**Oryza sativa Os01g0335700 (Os01g0335700 protein)**

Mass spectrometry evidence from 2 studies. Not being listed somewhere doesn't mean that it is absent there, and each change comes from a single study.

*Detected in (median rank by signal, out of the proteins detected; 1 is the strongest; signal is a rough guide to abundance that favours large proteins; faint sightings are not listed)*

- leaf — no. 3700 of 7800 (1 study)
- seed — no. 3400 of 6000 (1 study)

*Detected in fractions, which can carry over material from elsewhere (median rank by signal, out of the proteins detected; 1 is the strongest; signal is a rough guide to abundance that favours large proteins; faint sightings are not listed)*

- shoot, extracellular vesicles — no. 290 of 3900 (1 study)
- shoot, extracellular vesicles (Oryza sativa with Rhizoctonia solani) — no. 750 of 3300 (1 study)